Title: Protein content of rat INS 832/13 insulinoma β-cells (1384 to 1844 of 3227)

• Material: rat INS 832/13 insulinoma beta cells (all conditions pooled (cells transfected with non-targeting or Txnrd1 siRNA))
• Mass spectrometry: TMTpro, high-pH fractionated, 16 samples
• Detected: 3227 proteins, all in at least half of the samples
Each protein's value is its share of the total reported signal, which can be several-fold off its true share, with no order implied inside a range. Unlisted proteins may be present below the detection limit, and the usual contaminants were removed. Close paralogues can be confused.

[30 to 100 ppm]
gene,protein_id
Abcc3,O88563
Abcc8,Q09429
Abcf3,Q66H39
Abhd12,Q6AYT7
Abhd16a,Q6MG55
Abhd6,Q5XI64
Abi1,Q9QZM5
Actl6b,P86173
Acy1a/Acy1b,Q6AYS7
Aga,P30919
Agfg1,Q4KLH5
Ak1,P39069
Aldh16a1,Q3T1L0
Aldh5a1,P51650
Aldh6a1,Q02253
Amph,O08838
Anp32e,Q5XIE0
Anpep,P15684
Apeh,P13676
Apex1,P43138
Aplp2,P15943
App,P08592
Appl2,B4F779
Arf6,P62332
Arhgap17,Q99N37
Arl2,O08697
Arl6ip5,Q9ES40
Armc10,B1WBW4
Armcx3,Q5XID7
Armt1,Q6AYT5
Arvcf,B4F7F3
Asah1,Q6P7S1
Asap1,Q1AAU6
Asrgl1,Q8VI04
Atg3,Q6AZ50
Atg7,Q641Y5
Atp1a3,P06687
Atp2b4,Q64542
Atp6ap1,O54715
Atp6ap2,Q6AXS4
Atp8b1,D4AA47
Aurkb,O55099
Bag5,Q5QJC9
Bckdk,Q00972
Bex1,Q3MKQ2
Bnip1,Q8VHI8
Bpnt2,D4AD37
Bsg,P26453
Bysl,Q80WL2
C1galt1c1,Q499P3
Ca2,P27139
Cadps,Q62717
Calb1,P07171
Camkk2,O88831
Capn1,P97571
Carhsp1,Q9WU49
Carm1,Q4AE70
Cbr3,B2GV72
Ccdc22,P86182
Ccdc43,Q5BK07
Ccdc86,Q5XIB5
Ccdc93,Q5BJT7
Cd81,Q62745
Cdc20,Q62623
Cdc42bpa,O54874
Cdca8,Q6AXW0
Cdipt,P70500
Cdk12,Q3MJK5
Cdk5,Q03114
Cdkn2aip,Q5U2X0
Cdkn2aipnl,Q5RK03
Cds2,Q91XU8
Celf2,Q792H5
Chchd6,D4A7N1
Chd8,Q9JIX5
Chkb,O54783
Chlsn,Q5I0E3
Chmp3,Q8CGS4
Ciao3,Q5BK18
Cirbp,P60825
Clasp2,Q99JD4
Cmbl,Q7TP52
Cmss1,Q5FVR6
Cnnm4,P0C588
Cnot10,Q5XIA4
Cog6,Q68FP9
Cog7,Q3T1G7
Coq5,Q4G064
Coq9,Q68FT1
Cox14,Q5XFV8
Cpt1a,P32198
Cr1l,Q63135
Creb1,P15337
Crebbp,Q6JHU9
Crk,Q63768
Crkl,Q5U2U2
Crybb3,P02524
Cryz,Q6AYT0
Csnk2b,P67874
Csrp1,P47875
Csrp2,Q62908
Ctbp2,Q9EQH5
Ctcf,Q9R1D1
Ctsb,P00787
Ctsl,P07154
Cttnbp2,Q2IBD4
Cuta,Q6MGD0
Cxadr,Q9R066
Cyb5b,P04166
Cyp20a1,Q6P7D4
Cyp51a1,Q64654
Dcaf8,Q5U2M6
Dcx,Q9ESI7
Desi1,Q4KM30
Dhps,Q6AY53
Dhx36,D4A2Z8
Dpy30,Q8K3E7
Dus3l,Q3KRC5
Dync1li2,Q62698
Dyrk1a,Q63470
Ech1,Q62651
Eci2,Q5XIC0
Efhd2,Q4FZY0
Eif1ad,Q5RKI6
Eif2ak2,Q63184
Eif2b5,Q64350
Eif6,Q3KRD8
Elavl4/Elavl2,O09032
Emc10,Q6AYH6
Emd,Q63190
Eml5,Q6ED65
Eno2,P07323
Ensa,P60841
Epdr1,Q5XII0
Erc1,Q811U3
Eri1,Q5FVR4
Evl,O08719
Exoc2,O54921
Exoc6,O54923
Exosc10,D4A1X2
F11r,Q9JHY1
Fads2,Q9Z122
Fahd1,Q6AYQ8
Fam98a,Q5FWT1
Fancd2,Q6IV68
Farsa,Q505J8
Fcho2,D3ZYR1
Flot2,Q9Z2S9
Fmr1,Q80WE1
Fnbp1l,Q2HWF0
Gak,P97874
Gck,P17712
Gcsh,Q5I0P2
Gdpd1,Q0VGK4
Gga3,A0A0G2JV04
Ghitm,Q5XIA8
Gipc2,Q498D9
Git1,Q9Z272
Gkap1,Q5XIG5
GLTP,B0BNM9
Gna11,Q9JID2
Gnai3,P08753
Gnaz,P19627
Gnb1,P54311
Gnl1,Q6MG06
Golph3,Q9ERE4
Golph3l,Q66H74
Gosr2,O35165
Gprc5c,Q3KRC4
Gpx4,P36970
Grin2d,Q62645
Grwd1,Q5XI13
Gsk3a,P18265
Gstk1,P24473
Gstm1,P04905
Gtf2a2,O08950
Gtf2f1,Q6AY96
Gtf2f2,Q01750
Gucy2c,P23897
H1-0,P43278
Hat1,Q5M939
Herc4,Q5PQN1
Hibadh,P29266
Hmgb2,P52925
Hmgn3,Q66H40
Hmmr,P97779
Hmox2,P23711
Hras,P20171
Hsdl2,Q4V8F9
Hspbap1,Q5BKC6
Htt,P51111
Iah1,Q711G3
Ier3ip1,P85007
Ilk,Q99J82
Imp4,Q5PQR5
Impact,Q5GFD9
Impdh1,D3ZLZ7
Itfg1,Q8R4E1
Itpr1,P29994
Iws1,Q3SWT4
Jmjd6,Q6AYK2
Jund,P52909
Katna1,Q6E0V2
Kif15,Q7TSP2
Kif22,Q5I0E8
Klc4,Q5PQM2
Klhl22,D3ZZC3
Lactb2,Q561R9
Lcmt2,Q5XIA3
Leo1,Q641X2
Lpcat1,Q1HAQ0
Lrrfip2,Q4V7E8
Lsg1,Q5BJT6
Lsr,Q9WU74
Lss,P48450
Ltv1,Q68FR7
Lxn,Q64361
Lzic,Q5PQN7
M6pr,Q6AY20
Madd,O08873
Maea,Q5RKJ1
Man2a1,P28494
Map1lc3b,Q62625
Map1s,P0C5W1
Map2,P15146
Map2k2,P36506
Mapk8ip3,E9PSK7
Mapk9,P49186
Mapkapk3,Q66H84
Mcmbp,B1H268
Mecp2,Q00566
Med23,Q5EB59
Mif,P30904
Mob1a,Q3T1J9
Mprip,Q9ERE6
Mpst,P97532
Mre11,Q9JIM0
Mrfap1,Q5M820
Mrpl10,P0C2C4
Mrpl11,Q5XIE3
Mrpl16,Q5M818
Mrpl2,Q498T4
Mrpl23,Q63750
Mrpl24,Q66H47
Mrpl37,Q6AXT0
Mrpl38,Q5PQN9
Mrpl40,P83565
Mrpl9,Q641X9
Mrps15,Q5XI37
Mrps25,Q4QR80
Mrps31,B0BN56
Mrps7,Q5I0K8
Mt-nd1,P03889
Myg1,Q641W2
Myo18a,D3ZFD0
Nacc1,O35260
Nae1,Q9Z1A5
Naga,Q66H12
Ncdn,O35095
Ncstn,Q8CGU6
Nedd8,Q71UE8
Nfasc,P97685
Nifk,Q5RJM0
Nob1,Q6VEU1
Noc4l,Q5I0I8
Nol10,Q66H99
Nop16,Q1RP77
Nova1,Q80WA4
Nsdhl,Q5PPL3
Nsg1,P02683
Nt5c3b,Q6AYP7
Nubp1,Q5I0L4
Nudt1,P53369
Nudt2,Q6PEC0
Nuf2,Q6AYL9
Nup58,P70581
Ocrl,D3ZGS3
Ogfr,Q9QXY4
Ostf1,Q6P686
Oxsr1,A0A8I5ZNK2
Pak3,Q62829
Palm,Q920Q0
Pam,P14925
Parva,Q9HB97
Patl1,B5DF93
Pdcl,Q63737
Pde12,Q6AXQ5
Pdlim7,Q9Z1Z9
Pea15,Q5U318
Pecr,Q9WVK3
Pex14,Q642G4
Pex19,Q9QYU1
Pex3,Q9JJK4
Pggt1b,P53610
Phf5a,P83871
Phyh,P57093
Pi4k2a,Q99M64
Pik3ca,A0A0G2K344
Pip5k1c,Q5I6B8
Plcb1,P10687
Plcg1,P10686
Pofut1,Q6EV70
Pola2,O89043
Polb,P06766
Pole3,Q642A5
Polr1a,O54889
Polr2e,B0BNE2
Pom121,P52591
Ppfia3,Q91Z79
Ppif,P29117
Ppig,O55035
Ppm1a,P20650
Ppm1b,P35815
Ppm1e,Q80Z30
Ppp1cb,P62142
Pqbp1,Q6PCT5
Prim2,O89044
Prkaca,P27791
Prkca,P05696
Prkra,Q4V8C7
Prnp,P13852
Prps1,P60892
Prpsap1,Q63468
Psmb6,P28073
Pspc1,Q4KLH4
Ptk2,O35346
Ptpn6,P81718
Ptprn2,Q63475
Ptprz1,Q62656
Pus1,Q4KM92
Pygl,P09811
Rab3b,Q63941
Rab43,Q53B90
Rab4b,P51146
Rab9a,Q99P75
Rabep2,Q62835
Rabggta,Q08602
Ralgapb,P86410
Rassf6,Q4QR82
Raver1,Q5XI28
Rbm34,Q5M9F1
Rbm42,Q6AXT7
Rbmx,Q4V898
Rer1,Q498C8
Rexo2,Q5U1X1
Rida,P52759
Rmdn1,Q4G069
Rnf114,Q6J2U6
Rnf2,Q4KLY4
Rock2,Q62868
Rpa2,Q63528
Rraga,Q63486
Rrp15,Q5M947
Rtn3,Q6RJR6
S100a4,P05942
Scarb1,P97943
Scd2/Scd1,Q6P7B9
Scg5,P27682
Scpep1,Q920A6
Sdf4,Q91ZS3
Sdhaf2,Q5RJQ7
Sec11c,Q9WTR7
Sec13,Q5XFW8
Selenot,Q1H5H1
Septin5,Q9JJM9
Sgsm3,Q6P6R7
Sgtb,Q80W98
Sh3bgrl3,B2RZ27
Sh3glb2,Q5PPJ9
Sh3kbp1,Q925Q9
Shank2,Q9QX74
Shoc2,Q6AYI5
Sigmar1,Q9R0C9
Sirt2,Q5RJQ4
Skic8,Q4V7A0
Slc25a51,Q52KK3
Slc33a1,Q6AYY8
Slc38a10,E9PT23
Slc7a1,P30823
Slc8a1,Q01728
Slc8a2,P48768
Slmap,P0C219
Smad4,O70437
Smad5,Q9R1V3
Smndc1,Q4QQU6
Smpd3,O35049
Snf8,Q5RK19
Spcs3,Q568Z4
Spg7,Q7TT47
Sqle,P52020
Ssbp1,P28042
St18,Q9QX27
Stau2,Q68SB1
Stim1,P84903
Stk24,B0LT89
Strbp,Q9JKU6
Stx12,G3V7P1
Stx5,Q08851
Stx8,Q9Z2Q7
Sumo1,Q5I0H3
Sv2a,Q02563
Syt7,Q62747
Taf9b,Q62880
Taok3,Q53UA7
Tax1bp1,Q66HA4
Tfb1m,Q811P6
Them6,Q5XIE1
Thg1l,Q5M965
Timm13,P62076
Timm21,Q5U2X7
Timm23,O35093
Tiprl,A2VCX1
Tle3,Q9JIT3
Tm9sf2,Q66HG5
Tmco1,Q5I0H4
Tmem43,Q5XIP9
Tmlhe,Q91ZW6
Tollip,A2RUW1
Tomm20,Q62760
Tomm22,Q75Q41
Tor1a,Q68G38
Tp53i11,B3DMA0
Tpm2,P58775
Tpmt,Q9Z0T0
Ttc39c,Q0VGK2
Tubg1,P83888
Txn2,P97615
Txndc15,Q5BJT4
Txndc9,Q8K581
Uba5,Q5M7A4
Ube4a,Q6P7A2
Uchl3,Q91Y78
Ufsp2,Q5XIB4
Uhrf1,Q7TPK1
Uqcc2,B5DFN3
Urod,P32362
Utp15,A2RRU3
Utrn,G3V7L1
Vac14,Q80W92
Vps25,P0C0A1
Vps28,B5DEN9
Vps33a,Q63615
Vps33b,Q63616
Vps35l,Q5XI83
Vps50,F1LSG8
Washc2,Q80X08
Wasl,O08816
Wdr12,P61480
Wdr91,B2RYI0
Wif1,Q6IN38
Wipi2,Q6AY57
Wls,Q6P689
Wrnip1,Q8CG07
Yipf3,Q6TUD4
Ylpm1,P0CB49
Ythdc1,Q9QY02
Zgpat,Q5PPF5
Zhx3,Q80Z36
Znf148,Q62806
Znf622,Q7TM96
Zng1,Q99MB4